== oppC – Oligopeptide ABC transporter, permease protein, Staphylococcus aureus ==

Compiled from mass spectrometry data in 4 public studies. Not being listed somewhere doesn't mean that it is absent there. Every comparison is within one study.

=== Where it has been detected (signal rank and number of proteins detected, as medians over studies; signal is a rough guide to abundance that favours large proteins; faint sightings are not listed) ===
- cultured cells [no. 1000 of 1900 (3 studies, 750 to 1200)]

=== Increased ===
- crizotinib (0.5x MIC, 1 h) vs untreated — S. aureus Newman cultured in TSB — 1.8-fold (n=3)
- 16 h vs 3 h of growth — cells of Staphylococcus aureus USA300 LAC grown in TSB — 1.8-fold (n=4)

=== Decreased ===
- crizotinib (0.5x MIC, 2 h) vs untreated — S. aureus Newman cultured in TSB — 15-fold (n=3)
- 6 µM L15 (5 h) vs DMSO — Staphylococcus aureus USA300 Lac (JE2) cells — 2.6-fold (n=4)